Myosin heavy chain, striated muscle-like isoform X1 (LOC106569441), Salmo salar

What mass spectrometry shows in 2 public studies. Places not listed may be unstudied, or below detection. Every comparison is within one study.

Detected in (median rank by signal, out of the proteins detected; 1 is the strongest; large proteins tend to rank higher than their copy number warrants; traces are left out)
blood plasma; #7 of 370 (1 study)
pituitary gland; #1700 of 9400 (1 study)
medulla oblongata; #5000 of 9100 (1 study)
cerebellum; #5100 of 9300 (1 study)
telencephalon; #5400 of 9700 (1 study)
optic tectum; #6000 of 9400 (1 study)